Title: nfia (Nuclear factor 1), Danio rerio

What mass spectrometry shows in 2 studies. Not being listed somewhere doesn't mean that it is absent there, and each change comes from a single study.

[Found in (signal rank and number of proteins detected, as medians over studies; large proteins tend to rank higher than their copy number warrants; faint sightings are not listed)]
  embryo [#4700 of 7700 (1 study)]

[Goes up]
  zebrafish PAC2 embryonic cell line cultured cells; day 28 (late stationary phase) vs day 4 (early exponential phase): 2.8-fold (n=3)
  zebrafish PAC2 embryonic cell line cultured cells; day 18 (early stationary phase) vs day 7 (mid-exponential phase): 1.9-fold (n=3)